== Platelet metabolites in acute myocardial infarction patients compared with healthy controls ==

Platelets were isolated from the blood of patients with acute myocardial infarction, a form of coronary heart disease, and from matched healthy community-dwelling controls. The isolation used centrifugation with a theophylline–adenosine–dipyridamole solution and apyrase to limit activation. Polar metabolites were measured by hydrophilic-interaction liquid chromatography–mass spectrometry. Patients received standard medication after diagnosis, which was not taken into account.

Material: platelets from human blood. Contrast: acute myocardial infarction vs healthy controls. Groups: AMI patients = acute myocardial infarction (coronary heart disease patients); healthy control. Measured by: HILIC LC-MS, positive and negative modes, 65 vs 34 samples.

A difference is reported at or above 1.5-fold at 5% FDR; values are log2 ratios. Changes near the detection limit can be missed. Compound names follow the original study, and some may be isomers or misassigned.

Of 99 compounds tested, none was higher and 1 lower in “AMI patients” than in “healthy control”.

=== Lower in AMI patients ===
Aconitic acid: -0.6, 58/65 agree.

Aconitic acid, an intermediate of the citric acid cycle formed between citrate and isocitrate, was lower in platelets from patients.